## Xenopus laevis rcc1.S – Regulator of chromosome condensation isoform X1

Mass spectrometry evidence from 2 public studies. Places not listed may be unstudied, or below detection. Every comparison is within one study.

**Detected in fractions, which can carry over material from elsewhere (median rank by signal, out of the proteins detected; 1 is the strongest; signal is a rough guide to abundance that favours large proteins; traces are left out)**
- egg extract, chromatin — no. 45 of 460 (1 study)

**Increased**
- dexamethasone (48 h) vs not induced, in Xenopus laevis A6-MCI kidney epithelial cells (inducible Multicilin): 2.4× (n=3)
- dexamethasone (72 h) vs not induced, in Xenopus laevis A6-MCI kidney epithelial cells (inducible Multicilin): 2.4× (n=3)